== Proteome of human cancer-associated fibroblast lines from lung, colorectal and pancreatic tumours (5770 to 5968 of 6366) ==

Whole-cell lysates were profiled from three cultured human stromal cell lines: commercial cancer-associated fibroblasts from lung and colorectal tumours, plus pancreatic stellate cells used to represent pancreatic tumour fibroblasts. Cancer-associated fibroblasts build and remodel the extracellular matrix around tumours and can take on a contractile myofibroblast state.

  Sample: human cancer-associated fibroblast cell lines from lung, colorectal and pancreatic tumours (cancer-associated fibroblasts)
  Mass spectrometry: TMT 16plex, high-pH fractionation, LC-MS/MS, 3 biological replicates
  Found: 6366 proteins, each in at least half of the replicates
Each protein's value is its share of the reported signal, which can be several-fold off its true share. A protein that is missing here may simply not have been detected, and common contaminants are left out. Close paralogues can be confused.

WD repeat-containing protein 81 (WDR81): 6.6 ppm; Low-density lipoprotein receptor-related protein 10 (LRP10): 6.6 ppm; Phosphatidate phosphatase LPIN2 (LPIN2): 6.6 ppm; NTF2-related export protein 1 (NXT1): 6.6 ppm; Phosphatidylserine synthase 2 (PTDSS2): 6.6 ppm; E3 SUMO-protein ligase ZNF451 (ZNF451): 6.5 ppm; Probable ATP-dependent RNA helicase DHX34 (DHX34): 6.5 ppm; E3 SUMO-protein ligase NSE2 (NSMCE2): 6.5 ppm; Neurobeachin-like protein 2 (NBEAL2): 6.5 ppm; Spectrin beta chain, erythrocytic (SPTB): 6.5 ppm; Interferon-related developmental regulator 2 (IFRD2): 6.5 ppm; Rho guanine nucleotide exchange factor 5 (ARHGEF5): 6.5 ppm; RNA-binding protein 41 (RBM41): 6.5 ppm; Intermembrane lipid transfer protein VPS13D (VPS13D): 6.5 ppm; Large ribosomal subunit protein uL23m (MRPL23): 6.4 ppm; E3 ubiquitin-protein ligase CBL-B (CBLB): 6.4 ppm.
Neutral amino acid transporter A (SLC1A4): 6.4 ppm; General transcription factor IIH subunit 4 (GTF2H4): 6.4 ppm; E3 ubiquitin-protein ligase E3D (UBE3D): 6.4 ppm; Protein ARK2N (ARK2N): 6.4 ppm; Serine/threonine-protein kinase Chk1 (CHEK1): 6.4 ppm; Myeloid-associated differentiation marker (MYADM): 6.4 ppm; Transcription factor MafF (MAFF): 6.4 ppm; Choriogonadotropin subunit beta 3 (CGB3): 6.4 ppm; Putative ribosome-binding factor A, mitochondrial (RBFA): 6.4 ppm; Ankyrin repeat domain-containing protein 11 (ANKRD11): 6.3 ppm; Protein KTI12 homolog (KTI12): 6.3 ppm; Apoptosis-stimulating of p53 protein 2 (TP53BP2): 6.3 ppm; Nucleolus and neural progenitor protein (NEPRO): 6.3 ppm; Cell cycle checkpoint protein RAD1 (RAD1): 6.3 ppm; Protein phosphatase 1 regulatory subunit 3D (PPP1R3D): 6.3 ppm; Phospholipid transfer protein C2CD2L (C2CD2L): 6.3 ppm.
Rootletin (CROCC): 6.3 ppm; Nectin-3 (NECTIN3): 6.3 ppm; Testis-specific Y-encoded-like protein 5 (TSPYL5): 6.3 ppm; Centriolin (CNTRL): 6.2 ppm; Ras-related protein Rap-2c (RAP2C): 6.2 ppm; Selenide, water dikinase 2 (SEPHS2): 6.2 ppm; DGAT1/2-independent enzyme synthesizing storage lipids (TMEM68): 6.2 ppm; Claudin-1 (CLDN1): 6.2 ppm; Coiled-coil domain-containing protein 97 (CCDC97): 6.2 ppm; Splicing regulator SDE2 (SDE2): 6.2 ppm; ATP-binding cassette sub-family D member 1 (ABCD1): 6.2 ppm; Transcriptional adapter 3 (TADA3): 6.1 ppm; GEL complex subunit OPTI (RAB5IF): 6.1 ppm; High affinity cAMP-specific and IBMX-insensitive 3',5'-cyclic phosphodiesterase 8A (PDE8A): 6.1 ppm; Secretory carrier-associated membrane protein 4 (SCAMP4): 6.1 ppm; Ubiquitin-protein ligase E3B (UBE3B): 6.1 ppm.
Transcriptional regulator Kaiso (ZBTB33): 6.1 ppm; rRNA-processing protein FCF1 homolog (FCF1): 6.1 ppm; Large ribosomal subunit protein uL10m (MRPL10): 6.1 ppm; ORM1-like protein 2 (ORMDL2): 6.1 ppm; ATP-binding cassette sub-family B member 6 (ABCB6): 6.1 ppm; R3H and coiled-coil domain-containing protein 1 (R3HCC1): 6.1 ppm; Trafficking protein particle complex subunit 9 (TRAPPC9): 6.1 ppm; Tropomodulin-1 (TMOD1): 6.1 ppm; Syntaxin-binding protein 4 (STXBP4): 6.1 ppm; Glycine amidinotransferase, mitochondrial (GATM): 6.1 ppm; Disabled homolog 2-interacting protein (DAB2IP): 6.1 ppm; EH domain-containing protein 3 (EHD3): 6.1 ppm; Guanine nucleotide-binding protein G(I)/G(S)/G(O) subunit gamma-10 (GNG10): 6.1 ppm; Equilibrative nucleoside transporter 1 (SLC29A1): 6.1 ppm; Transcription elongation factor A protein 2 (TCEA2): 6 ppm; Ribonuclease P protein subunit p20 (POP7): 6 ppm.
HMG box transcription factor BBX (BBX): 6 ppm; RNA guanine-N7 methyltransferase activating subunit (RAMAC): 6 ppm; DDB1- and CUL4-associated factor 11 (DCAF11): 6 ppm; PAN2-PAN3 deadenylation complex catalytic subunit PAN2 (PAN2): 6 ppm; Sodium-coupled neutral amino acid symporter 1 (SLC38A1): 6 ppm; Intraflagellar transport protein 46 homolog (IFT46): 6 ppm; Consortin (CNST): 5.9 ppm; Sulfite oxidase, mitochondrial (SUOX): 5.9 ppm; SH2B adapter protein 1 (SH2B1): 5.9 ppm; Mitochondrial import inner membrane translocase subunit Tim17-A (TIMM17A): 5.9 ppm; Nuclear factor 1 A-type (NFIA): 5.9 ppm; Centromere protein H (CENPH): 5.9 ppm; 6-phosphofructo-2-kinase/fructose-2,6-bisphosphatase 2 (PFKFB2): 5.9 ppm; Tripartite motif-containing protein 44 (TRIM44): 5.9 ppm; DNA-binding protein inhibitor ID-1 (ID1): 5.9 ppm; Induced myeloid leukemia cell differentiation protein Mcl-1 (MCL1): 5.9 ppm.
Bifunctional 3'-5' exonuclease/ATP-dependent helicase WRN (WRN): 5.9 ppm; GPI-anchor transamidase component PIGU (PIGU): 5.9 ppm; Phosphorylase b kinase regulatory subunit alpha, liver isoform (PHKA2): 5.9 ppm; Two pore channel protein 1 (TPCN1): 5.8 ppm; Death domain-associated protein 6 (DAXX): 5.8 ppm; Sodium/myo-inositol cotransporter (SLC5A3): 5.8 ppm; WD repeat-containing protein 53 (WDR53): 5.8 ppm; NF-kappa-B inhibitor-interacting Ras-like protein 1 (NKIRAS1): 5.8 ppm; (Bos taurus) hypothetical protein (ENSEMBL:ENSBTAP00000025008): 5.8 ppm; DNA-directed RNA polymerase III subunit RPC7 (POLR3G): 5.8 ppm; snRNA-activating protein complex subunit 3 (SNAPC3): 5.7 ppm; Peroxisomal ATPase PEX6 (PEX6): 5.7 ppm; Zinc finger protein 281 (ZNF281): 5.7 ppm; Formin-binding protein 4 (FNBP4): 5.7 ppm; GTPase NRas (NRAS): 5.7 ppm; AT-rich interactive domain-containing protein 4B (ARID4B): 5.7 ppm.
Transcription regulator protein BACH1 (BACH1): 5.7 ppm; Probable phosphoglycerate mutase 4 (PGAM4): 5.7 ppm; Protein FAM210A (FAM210A): 5.7 ppm; PHD finger protein 1 (PHF1): 5.7 ppm; LETM1 domain-containing protein 1 (LETMD1): 5.7 ppm; Homologous recombination OB-fold protein (HROB): 5.7 ppm; Coiled-coil domain-containing protein 71L (CCDC71L): 5.7 ppm; RNA-binding protein 38 (RBM38): 5.7 ppm; Phosphatidylinositol-3,5-bisphosphate 3-phosphatase MTMR14 (MTMR14): 5.7 ppm; Tonsoku-like protein (TONSL): 5.6 ppm; Alpha-L-iduronidase (IDUA): 5.6 ppm; Endosome-associated-trafficking regulator 1 (ENTR1): 5.6 ppm; Trimeric intracellular cation channel type B (TMEM38B): 5.6 ppm; DNA fragmentation factor subunit beta (DFFB): 5.6 ppm; INO80 complex subunit E (INO80E): 5.6 ppm; Centrosomal protein of 192 kDa (CEP192): 5.6 ppm.
Melanophilin (MLPH): 5.6 ppm; E3 SUMO-protein ligase CBX4 (CBX4): 5.6 ppm; Adenine nucleotide translocase lysine N-methyltransferase (ANTKMT): 5.5 ppm; Zinc finger protein 280C (ZNF280C): 5.5 ppm; Zinc finger CCHC domain-containing protein 9 (ZCCHC9): 5.5 ppm; Zinc finger C3H1 domain-containing protein (ZFC3H1): 5.5 ppm; Bromodomain adjacent to zinc finger domain protein 2A (BAZ2A): 5.5 ppm; E3 ubiquitin-protein ligase RNF216 (RNF216): 5.5 ppm; Mitochondrial fission process protein 1 (MTFP1): 5.5 ppm; Dedicator of cytokinesis protein 4 (DOCK4): 5.5 ppm; B-cell CLL/lymphoma 9 protein (BCL9): 5.4 ppm; Alpha/beta hydrolase domain-containing protein 17B (ABHD17B): 5.4 ppm; Zinc finger FYVE domain-containing protein 26 (ZFYVE26): 5.4 ppm; Potassium-transporting ATPase alpha chain 2 (ATP12A): 5.4 ppm; Putative endoplasmin-like protein (HSP90B2P): 5.4 ppm; ATP-dependent DNA helicase Q5 (RECQL5): 5.4 ppm.
Arf-GAP with GTPase, ANK repeat and PH domain-containing protein 3 (AGAP3): 5.4 ppm; Optic atrophy 3 protein (OPA3): 5.4 ppm; Acyl-CoA-binding domain-containing protein 7 (ACBD7): 5.4 ppm; Diphosphoinositol polyphosphate phosphohydrolase 2 (NUDT4): 5.4 ppm; Transcription elongation factor SPT4 (SUPT4H1): 5.3 ppm; UBX domain-containing protein 2A (UBXN2A): 5.3 ppm; Polyadenylate-binding protein 4-like (PABPC4L): 5.3 ppm; Mitogen-activated protein kinase kinase kinase kinase 2 (MAP4K2): 5.3 ppm; Plasma membrane calcium-transporting ATPase 3 (ATP2B3): 5.3 ppm; B-cell lymphoma 3 protein (BCL3): 5.3 ppm; EGF-like repeat and discoidin I-like domain-containing protein 3 (EDIL3): 5.3 ppm; Actin-related protein 6 (ACTR6): 5.3 ppm; HLA class I histocompatibility antigen, B alpha chain (HLA-B): 5.3 ppm; Glucocorticoid modulatory element-binding protein 1 (GMEB1): 5.3 ppm; Inactive tyrosine-protein kinase PRAG1 (PRAG1): 5.3 ppm; RalA-binding protein 1 (RALBP1): 5.3 ppm.
TAF6-like RNA polymerase II p300/CBP-associated factor-associated factor 65 kDa subunit 6L (TAF6L): 5.3 ppm; Intraflagellar transport protein 74 homolog (IFT74): 5.2 ppm; Protein KHNYN (KHNYN): 5.2 ppm; Ribonuclease P protein subunit p38 (RPP38): 5.2 ppm; Type 2 phosphatidylinositol 4,5-bisphosphate 4-phosphatase (PIP4P2): 5.2 ppm; DENN domain-containing protein 5B (DENND5B): 5.2 ppm; HEAT repeat-containing protein 6 (HEATR6): 5.2 ppm; Lipid droplet-associated hydrolase (LDAH): 5.2 ppm; TLE family member 5 (TLE5): 5.2 ppm; Glutathione S-transferase theta-2B (GSTT2B): 5.2 ppm; Autophagy-related protein 2 homolog A (ATG2A): 5.1 ppm; Centrosomal protein of 83 kDa (CEP83): 5.1 ppm; Dystrophin (DMD): 5.1 ppm; Phosphatidylinositol 3-kinase regulatory subunit beta (PIK3R2): 5.1 ppm; TIMELESS-interacting protein (TIPIN): 5.1 ppm; Bifunctional epoxide hydrolase 2 (EPHX2): 5.1 ppm.
Zinc finger protein 131 (ZNF131): 5.1 ppm; CCR4-NOT transcription complex subunit 6-like (CNOT6L): 5.1 ppm; Leucine-rich repeat-containing protein 7 (LRRC7): 5.1 ppm; Sialin (SLC17A5): 5.1 ppm; FIGNL1-interacting regulator of recombination and mitosis (FIRRM): 5.1 ppm; Transcription initiation factor TFIID subunit 4 (TAF4): 5 ppm; Solute carrier family 25 member 32 (SLC25A32): 5 ppm; Mitochondrial mRNA pseudouridine synthase RPUSD3 (RPUSD3): 5 ppm; R3H domain-containing protein 1 (R3HDM1): 5 ppm; Frizzled-6 (FZD6): 4.9 ppm; 1-acyl-sn-glycerol-3-phosphate acyltransferase beta (AGPAT2): 4.9 ppm; Protein FAM118B (FAM118B): 4.9 ppm; Glucosidase 2 subunit beta (PRKCSH): 4.9 ppm; Selenocysteine insertion sequence-binding protein 2 (SECISBP2): 4.9 ppm; CD82 antigen (CD82): 4.9 ppm; Host cell factor 2 (HCFC2): 4.9 ppm.
Transcriptional adapter 2-beta (TADA2B): 4.8 ppm; Tumor necrosis factor receptor superfamily member 6B (TNFRSF6B): 4.8 ppm; Sex comb on midleg-like protein 2 (SCML2): 4.8 ppm; PDZ domain-containing protein 8 (PDZD8): 4.8 ppm; F-box only protein 11 (FBXO11): 4.8 ppm; Peptidyl-glycine alpha-amidating monooxygenase (PAM): 4.8 ppm; GEM-interacting protein (GMIP): 4.8 ppm; Muscleblind-like protein 2 (MBNL2): 4.8 ppm; tRNA-splicing endonuclease subunit Sen54 (TSEN54): 4.8 ppm; Trafficking protein particle complex subunit 1 (TRAPPC1): 4.8 ppm; Programmed cell death protein 7 (PDCD7): 4.8 ppm; Transcription initiation factor TFIID subunit 1 (TAF1): 4.8 ppm; Hsp90 co-chaperone Cdc37-like 1 (CDC37L1): 4.8 ppm; Sideroflexin-2 (SFXN2): 4.8 ppm; Bcl2-associated agonist of cell death (BAD): 4.7 ppm; Monoacylglycerol lipase ABHD6 (ABHD6): 4.7 ppm.
E3 SUMO-protein ligase PIAS1 (PIAS1): 4.7 ppm; Cobalamin trafficking protein CblD (MMADHC): 4.7 ppm; ELL-associated factor 1 (EAF1): 4.7 ppm; EF-hand calcium-binding domain-containing protein 14 (EFCAB14): 4.7 ppm; Phosphatidate phosphatase LPIN3 (LPIN3): 4.7 ppm; Glucose-6-phosphate exchanger SLC37A4 (SLC37A4): 4.7 ppm; Probable JmjC domain-containing histone demethylation protein 2C (JMJD1C): 4.6 ppm.